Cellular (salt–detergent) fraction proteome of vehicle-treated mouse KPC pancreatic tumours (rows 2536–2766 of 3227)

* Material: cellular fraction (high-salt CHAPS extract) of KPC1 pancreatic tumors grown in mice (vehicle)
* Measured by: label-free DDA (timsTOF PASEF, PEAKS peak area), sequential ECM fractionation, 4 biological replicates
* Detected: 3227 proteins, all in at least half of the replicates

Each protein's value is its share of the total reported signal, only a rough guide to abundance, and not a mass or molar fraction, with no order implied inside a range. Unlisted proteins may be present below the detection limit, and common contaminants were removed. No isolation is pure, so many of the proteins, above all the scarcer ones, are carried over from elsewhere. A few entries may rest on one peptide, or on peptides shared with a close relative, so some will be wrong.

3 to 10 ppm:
* Abcb1a ATP-dependent translocase ABCB1; annotated in: cell membrane and apical cell membrane
* Abcc3 ATP-binding cassette sub-family C member 3; annotated in: basolateral cell membrane and basal cell membrane
* Abraxas2 BRISC complex subunit Abraxas 2; annotated in: cytoplasm and nucleus
* Acap2 Arf-GAP with coiled-coil, ANK repeat and PH domain-containing protein 2; annotated in: endosome membrane and cell membrane
* Acsl1 Long-chain-fatty-acid--CoA ligase 1; annotated in: mitochondrion and peroxisome
* Acyp1 Acylphosphatase-1
* Adh1 Alcohol dehydrogenase 1; annotated in: cytoplasm
* Akr1c18 Aldo-keto reductase family 1 member C18; annotated in: cytoplasm
* Anapc2 Anaphase-promoting complex subunit 2
* Ank1 Ankyrin-1; annotated in: cytoplasm and cytoskeleton
* Aoc3 Amine oxidase [copper-containing] 3; annotated in: cell membrane
* Apob Apolipoprotein B-100; annotated in: cytoplasm and secreted
* Appl1 DCC-interacting protein 13-alpha; annotated in: early endosome membrane and nucleus
* Arfgap3 ADP-ribosylation factor GTPase-activating protein 3; annotated in: cytoplasm and Golgi
* Armc1 Armadillo repeat-containing protein 1; annotated in: cytoplasm and mitochondrion
* Arrb2 Beta-arrestin-2; annotated in: cytoplasm and nucleus
* Ate1 Arginyl-tRNA--protein transferase 1; annotated in: nucleus and cytoplasm
* Atg5 Autophagy protein 5; annotated in: cytoplasm and preautophagosomal structure membrane
* Atp2a3 Sarcoplasmic/endoplasmic reticulum calcium ATPase 3; annotated in: endoplasmic reticulum and sarcoplasmic reticulum membrane
* Atp6v1d V-type proton ATPase subunit D; annotated in: membrane and cytoplasmic vesicle
* Atp7a Copper-transporting ATPase 1; annotated in: Golgi and cell membrane
* Atrx Transcriptional regulator ATRX; annotated in: nucleus and chromosome
* Axl Tyrosine-protein kinase receptor UFO; annotated in: cell membrane
* Baiap2 BAR/IMD domain-containing adapter protein 2; annotated in: cytoplasm and membrane
* Bak1 Bcl-2 homologous antagonist/killer; annotated in: mitochondrion
* Bckdhb 2-oxoisovalerate dehydrogenase subunit beta, mitochondrial; annotated in: mitochondrion
* Bola3 BolA-like protein 3; annotated in: mitochondrion
* Bysl Bystin; annotated in: cytoplasm and nucleus
* Camk1 Calcium/calmodulin-dependent protein kinase type 1; annotated in: cytoplasm and nucleus
* Cblb E3 ubiquitin-protein ligase CBL-B; annotated in: cytoplasm
* Ccr1 C-C chemokine receptor type 1; annotated in: cell membrane
* Cd38 ADP-ribosyl cyclase/cyclic ADP-ribose hydrolase 1; annotated in: membrane
* Cdkn2a Tumor suppressor ARF; annotated in: nucleus and nucleolus
* Cgn Cingulin; annotated in: cell junction and tight junction
* Cherp Calcium homeostasis endoplasmic reticulum protein; annotated in: cytoplasm and perinuclear region
* Chtop Chromatin target of PRMT1 protein; annotated in: nucleus and nucleolus
* Ckmt1 Creatine kinase U-type, mitochondrial; annotated in: mitochondrion
* Cldn18 Claudin-18; annotated in: cell junction and tight junction
* Cldn2 Claudin-2; annotated in: cell junction and tight junction
* Cma1 Chymase; annotated in: secreted and cytoplasmic granule
* Cmtm7 CKLF-like MARVEL transmembrane domain-containing protein 7; annotated in: membrane
* Cnnm4 Metal transporter CNNM4; annotated in: cell membrane
* Cobll1 Cordon-bleu protein-like 1
* Cox7a2l Cytochrome c oxidase subunit 7A2-like, mitochondrial; annotated in: mitochondrion
* Cpb2 Carboxypeptidase B2; annotated in: secreted
* Cpe Carboxypeptidase E; annotated in: cytoplasmic vesicle and secretory vesicle
* Cpsf3 Cleavage and polyadenylation specificity factor subunit 3; annotated in: nucleus
* Crat Carnitine O-acetyltransferase; annotated in: endoplasmic reticulum and peroxisome
* Cryl1 Lambda-crystallin homolog; annotated in: cytoplasm
* Cstf1 Cleavage stimulation factor subunit 1; annotated in: nucleus
* Ctrb1 Chymotrypsinogen B; annotated in: secreted and extracellular space
* Ctsg Cathepsin G; annotated in: cell membrane and cytoplasmic granule
* Cul4a Cullin-4A
* Dck Deoxycytidine kinase; annotated in: nucleus
* Dctn6 Dynactin subunit 6; annotated in: cytoplasm and cytoskeleton
* Ddx56 Probable ATP-dependent RNA helicase DDX56; annotated in: nucleus and nucleolus
* Denr Density-regulated protein; annotated in: cytoplasm
* Dguok Deoxyguanosine kinase, mitochondrial; annotated in: mitochondrion and cytoplasm
* Diaph2 Protein diaphanous homolog 2
* Dnajc2 DnaJ homolog subfamily C member 2; annotated in: nucleus and cytoplasm
* Dnm3 Dynamin-3; annotated in: cytoplasm and cytoskeleton
* Dock2 Dedicator of cytokinesis protein 2; annotated in: endomembrane system and cytoplasm
* Ecm2 Extracellular matrix protein 2; annotated in: secreted and extracellular space
* Efl1 Elongation factor-like GTPase 1
* Eif1a Eukaryotic translation initiation factor 1A; annotated in: cytoplasm
* Eif2b1 Translation initiation factor eIF2B subunit alpha; annotated in: cytoplasm and cytosol
* Emc2 ER membrane protein complex subunit 2; annotated in: endoplasmic reticulum
* Emc4 ER membrane protein complex subunit 4; annotated in: endoplasmic reticulum
* Eml4 Echinoderm microtubule-associated protein-like 4; annotated in: cytoplasm and cytoskeleton
* Eps8 Epidermal growth factor receptor kinase substrate 8; annotated in: cytoplasm and cell cortex
* Exosc1 Exosome complex component CSL4; annotated in: nucleus and nucleolus
* Exosc7 Exosome complex exonuclease RRP42; annotated in: nucleus and nucleolus
* Fads1 Acyl-CoA (8-3)-desaturase; annotated in: endoplasmic reticulum and mitochondrion
* Faf1 FAS-associated factor 1; annotated in: nucleus
* Fam114a2 Protein FAM114A2
* Fam162a Protein FAM162A; annotated in: mitochondrion
* Fam91a1 Protein FAM91A1; annotated in: Golgi and cytoplasmic vesicle
* Fbxo2 F-box only protein 2; annotated in: cytoplasm and microsome membrane
* Fkbp3 Peptidyl-prolyl cis-trans isomerase FKBP3; annotated in: nucleus
* Fndc3a Fibronectin type-III domain-containing protein 3A; annotated in: Golgi
* Ftsj3 pre-rRNA 2'-O-ribose RNA methyltransferase FTSJ3; annotated in: nucleus and nucleolus
* Galm Galactose mutarotase; annotated in: cytoplasm
* Gan Gigaxonin; annotated in: cytoplasm and cytoskeleton
* Gemin5 Gem-associated protein 5; annotated in: nucleus and nucleoplasm
* Glmn Glomulin
* Gng5 Guanine nucleotide-binding protein G(I)/G(S)/G(O) subunit gamma-5; annotated in: cell membrane
* Gnl1 Guanine nucleotide-binding protein-like 1
* Golga3 Golgin subfamily A member 3; annotated in: cytoplasm and Golgi
* Golph3 Golgi phosphoprotein 3; annotated in: Golgi and mitochondrion
* Gosr1 Golgi SNAP receptor complex member 1; annotated in: Golgi
* H2ax Histone H2AX; annotated in: nucleus and chromosome
* Hat1 Histone acetyltransferase type B catalytic subunit; annotated in: nucleus and mitochondrion
* Hint2 Adenosine 5'-monophosphoramidase HINT2; annotated in: mitochondrion
* Hmbs Porphobilinogen deaminase; annotated in: cytoplasm and cytosol
* Hmgn1 Non-histone chromosomal protein HMG-14; annotated in: nucleus and cytoplasm
* Hook3 Protein Hook homolog 3; annotated in: cytoplasm and cytoskeleton
* Hspa14 Heat shock 70 kDa protein 14; annotated in: cytoplasm and cytosol
* Htatsf1 17S U2 SnRNP complex component HTATSF1; annotated in: nucleus and chromosome
* Ifi202 Interferon-activable protein 202; annotated in: cytoplasm and nucleus
* Ifitm2 Interferon-induced transmembrane protein 2; annotated in: cell membrane and lysosome
* Ik Protein Red; annotated in: nucleus and nucleoplasm
* Inpp5d Phosphatidylinositol 3,4,5-trisphosphate 5-phosphatase 1; annotated in: cytoplasm and cell membrane
* Inppl1 Phosphatidylinositol 3,4,5-trisphosphate 5-phosphatase 2; annotated in: cytoplasm and cytosol
* Ipo11 Importin-11; annotated in: cytoplasm and nucleus
* Irf2bp2 Interferon regulatory factor 2-binding protein 2; annotated in: cytoplasm and nucleus
* Iscu Iron-sulfur cluster assembly enzyme ISCU; annotated in: mitochondrion
* Jak1 Tyrosine-protein kinase JAK1; annotated in: endomembrane system
* Kpna6 Importin subunit alpha-7; annotated in: cytoplasm
* Lig1 DNA ligase 1; annotated in: nucleus
* Lin7c Protein lin-7 homolog C; annotated in: cell membrane and basolateral cell membrane
* Lpgat1 Acyl-CoA:lysophosphatidylglycerol acyltransferase 1; annotated in: endoplasmic reticulum
* Lsm1 U6 snRNA-associated Sm-like protein LSm1; annotated in: cytoplasm and p-body
* Lsr Lipolysis-stimulated lipoprotein receptor; annotated in: cell membrane and cell junction
* Luc7l Putative RNA-binding protein Luc7-like 1
* Ly6c2 Lymphocyte antigen 6C2; annotated in: cell membrane
* Man2c1 Alpha-mannosidase 2C1; annotated in: cytoplasm
* Mfsd10 Major facilitator superfamily domain-containing protein 10; annotated in: nucleus and cell membrane
* Mical3 [F-actin]-monooxygenase MICAL3; annotated in: cytoplasm and cell cortex
* Minpp1 Multiple inositol polyphosphate phosphatase 1; annotated in: endoplasmic reticulum and secreted
* Mrpl1 Large ribosomal subunit protein uL1m; annotated in: mitochondrion
* Mrpl23 Large ribosomal subunit protein uL23m; annotated in: mitochondrion
* Mrps35 Small ribosomal subunit protein mS35; annotated in: mitochondrion
* Mrps9 Small ribosomal subunit protein uS9m; annotated in: mitochondrion
* mt-Nd3 NADH-ubiquinone oxidoreductase chain 3; annotated in: mitochondrion
* Mtr Methionine synthase; annotated in: cytoplasm
* Mtx1 Metaxin-1; annotated in: mitochondrion
* Myl9 Myosin regulatory light polypeptide 9; annotated in: cytoplasm and cytoskeleton
* Mylk Myosin light chain kinase, smooth muscle; annotated in: cytoplasm and cell projection
* Myo5a Unconventional myosin-Va
* Myo5b Unconventional myosin-Vb; annotated in: cytoplasm
* Naaa N-acylethanolamine-hydrolyzing acid amidase; annotated in: lysosome and membrane
* Napg Gamma-soluble NSF attachment protein; annotated in: membrane and Golgi
* Nasp Nuclear autoantigenic sperm protein; annotated in: cytoplasm and nucleus
* Ncf2 Neutrophil cytosol factor 2; annotated in: cytoplasm
* Ndufa2 NADH dehydrogenase [ubiquinone] 1 alpha subcomplex subunit 2; annotated in: mitochondrion
* Ndufa7 NADH dehydrogenase [ubiquinone] 1 alpha subcomplex subunit 7; annotated in: mitochondrion
* Nip7 60S ribosome subunit biogenesis protein NIP7 homolog; annotated in: nucleus and nucleolus
* Nit1 Deaminated glutathione amidase; annotated in: mitochondrion and cytoplasm
* Nubp2 Cytosolic Fe-S cluster assembly factor NUBP2; annotated in: nucleus and cytoplasm
* Ormdl3 ORM1-like protein 3; annotated in: endoplasmic reticulum
* Osgep tRNA N6-adenosine threonylcarbamoyltransferase; annotated in: cytoplasm and nucleus
* Pald1 Paladin; annotated in: cytoplasm and cytosol
* Parn Poly(A)-specific ribonuclease PARN; annotated in: nucleus and cytoplasm
* Pbdc1 Protein PBDC1
* Pdcd10 Programmed cell death protein 10; annotated in: cytoplasm and Golgi
* Pex19 Peroxisomal biogenesis factor 19; annotated in: cytoplasm and peroxisome
* Pfdn6 Prefoldin subunit 6
* Pgrmc1 Membrane-associated progesterone receptor component 1; annotated in: microsome membrane and endoplasmic reticulum
* Pigk GPI-anchor transamidase; annotated in: endoplasmic reticulum
* Plekha2 Pleckstrin homology domain-containing family A member 2; annotated in: cytoplasm and cell membrane
* Plrg1 Pleiotropic regulator 1; annotated in: nucleus
* Polr2e DNA-directed RNA polymerases I, II, and III subunit RPABC1; annotated in: nucleus and nucleolus
* Polr2g DNA-directed RNA polymerase II subunit RPB7; annotated in: nucleus
* Ppig Peptidyl-prolyl cis-trans isomerase G; annotated in: nucleus
* Ppm1a Protein phosphatase 1A; annotated in: nucleus and cytoplasm
* Ppp1r14b Protein phosphatase 1 regulatory subunit 14B; annotated in: cytoplasm
* Ppp6r3 Serine/threonine-protein phosphatase 6 regulatory subunit 3; annotated in: cytoplasm and nucleus
* Prkar2a cAMP-dependent protein kinase type II-alpha regulatory subunit; annotated in: cytoplasm and cell membrane
* Prkcb Protein kinase C beta type; annotated in: cytoplasm and nucleus
* Ptk2 Focal adhesion kinase 1; annotated in: cell junction and focal adhesion
* Pus1 Pseudouridylate synthase 1 homolog; annotated in: nucleus and cytoplasm
* Qki KH domain-containing RNA-binding protein QKI; annotated in: cytoplasm and nucleus
* Rab31 Ras-related protein Rab-31; annotated in: early endosome and Golgi
* Rbm47 RNA-binding protein 47; annotated in: nucleus and cytoplasm
* Rcn1 Reticulocalbin-1; annotated in: endoplasmic reticulum
* Rfc2 Replication factor C subunit 2; annotated in: nucleus
* Rnase4 Ribonuclease 4; annotated in: secreted
* Romo1 Reactive oxygen species modulator 1; annotated in: mitochondrion
* Rrp1b Ribosomal RNA processing protein 1 homolog B; annotated in: nucleus and nucleolus
* Rrp9 U3 small nucleolar RNA-interacting protein 2; annotated in: nucleus and nucleolus
* Saa2 Serum amyloid A-2 protein; annotated in: secreted
* Sdc1 Syndecan-1; annotated in: membrane and secreted
* Sdf2 Stromal cell-derived factor 2; annotated in: secreted
* Sec11c Signal peptidase complex catalytic subunit SEC11C; annotated in: endoplasmic reticulum
* Serpinb2 Plasminogen activator inhibitor 2, macrophage; annotated in: cytoplasm and secreted
* Shoc2 Leucine-rich repeat protein SHOC-2; annotated in: cytoplasm and nucleus
* Sigmar1 Sigma non-opioid intracellular receptor 1; annotated in: nucleus and cytoplasmic vesicle
* Sirt5 NAD-dependent protein deacylase sirtuin-5, mitochondrial; annotated in: mitochondrion and cytoplasm
* Slc27a4 Long-chain fatty acid transport protein 4; annotated in: endoplasmic reticulum
* Slc4a7 Sodium bicarbonate cotransporter 3; annotated in: basolateral cell membrane and apical cell membrane
* Slc9a1 Sodium/hydrogen exchanger 1; annotated in: cell membrane and basolateral cell membrane
* Slirp SRA stem-loop-interacting RNA-binding protein, mitochondrial; annotated in: mitochondrion and nucleus
* Smarcb1 SWI/SNF-related matrix-associated actin-dependent regulator of chromatin subfamily B member 1; annotated in: nucleus
* Smarce1 SWI/SNF-related matrix-associated actin-dependent regulator of chromatin subfamily E member 1; annotated in: nucleus
* Snw1 SNW domain-containing protein 1; annotated in: nucleus
* Snx17 Sorting nexin-17; annotated in: cytoplasm and early endosome
* Spg21 Maspardin; annotated in: cytoplasm
* Spryd4 SPRY domain-containing protein 4
* Srp9 Signal recognition particle 9 kDa protein; annotated in: cytoplasm
* Srpk1 SRSF protein kinase 1; annotated in: cytoplasm and nucleus
* Stat6 Signal transducer and transcription activator 6; annotated in: cytoplasm and nucleus
* Sumo2 Small ubiquitin-related modifier 2; annotated in: nucleus and pml body
* Svil Supervillin; annotated in: cell membrane and cytoplasm
* Tbc1d8b TBC1 domain family member 8B; annotated in: cytoplasm and cytosol
* Tbl1x F-box-like/WD repeat-containing protein TBL1X; annotated in: nucleus
* Tbrg4 FAST kinase domain-containing protein 4; annotated in: mitochondrion
* Tgfb1 Transforming growth factor beta-1 proprotein; annotated in: secreted and extracellular space
* Thoc3 THO complex subunit 3; annotated in: nucleus
* Tial1 Nucleolysin TIAR; annotated in: nucleus and cytoplasm
* Tln2 Talin-2; annotated in: cytoplasm and cell junction
* Tmed3 Transmembrane emp24 domain-containing protein 3; annotated in: endoplasmic reticulum and Golgi
* Tmed5 Transmembrane emp24 domain-containing protein 5; annotated in: endoplasmic reticulum and Golgi
* Tmem120a Transmembrane protein 120A; annotated in: cell membrane and nucleus
* Tmem176b Transmembrane protein 176B; annotated in: nucleus
* Tnfaip8l2 Tumor necrosis factor alpha-induced protein 8-like protein 2; annotated in: cytoplasm and nucleus
* Tpbg Trophoblast glycoprotein; annotated in: cell membrane
* Trappc3 Trafficking protein particle complex subunit 3; annotated in: Golgi and endoplasmic reticulum
* Trim33 E3 ubiquitin-protein ligase TRIM33; annotated in: nucleus
* Trim47 E3 ubiquitin-protein ligase TRIM47; annotated in: cytoplasm and nucleus
* Tsc22d1 TSC22 domain family protein 1; annotated in: cytoplasm and nucleus
* Ttc39b Tetratricopeptide repeat protein 39B
* U2surp U2 snRNP-associated SURP motif-containing protein; annotated in: nucleus
* Ubl4a Ubiquitin-like protein 4A; annotated in: cytoplasm and cytosol
* Uevld Ubiquitin-conjugating enzyme E2 variant 3
* Uhrf2 E3 ubiquitin-protein ligase UHRF2; annotated in: nucleus and chromosome
* Unc45a Protein unc-45 homolog A; annotated in: cytoplasm and perinuclear region
* Unc93b1 Protein unc-93 homolog B1; annotated in: endoplasmic reticulum and endosome
* Usp47 Ubiquitin carboxyl-terminal hydrolase 47; annotated in: cytoplasm
* Vcpip1 Deubiquitinating protein VCPIP1; annotated in: nucleus and cytoplasm
* Vps16 Vacuolar protein sorting-associated protein 16 homolog; annotated in: late endosome membrane and lysosome
* Vps52 Vacuolar protein sorting-associated protein 52 homolog; annotated in: Golgi and endosome membrane
* Vrk1 Serine/threonine-protein kinase VRK1; annotated in: nucleus and cytoplasm
* Wdr26 WD repeat-containing protein 26; annotated in: cytoplasm and nucleus
* Wdr3 WD repeat-containing protein 3; annotated in: nucleus and nucleolus
* Wnk1 Serine/threonine-protein kinase WNK1; annotated in: cytoplasm and nucleus
* Zc3h15 Zinc finger CCCH domain-containing protein 15; annotated in: cytoplasm and nucleus
* Zcchc8 Zinc finger CCHC domain-containing protein 8; annotated in: nucleus and nucleoplasm
* Zfr Zinc finger RNA-binding protein; annotated in: nucleus and cytoplasm
* Znf207 BUB3-interacting and GLEBS motif-containing protein ZNF207; annotated in: nucleus and chromosome
* Znf706 Zinc finger protein 706; annotated in: cytoplasm and nucleus
* Zzef1 Zinc finger ZZ-type and EF-hand domain-containing protein 1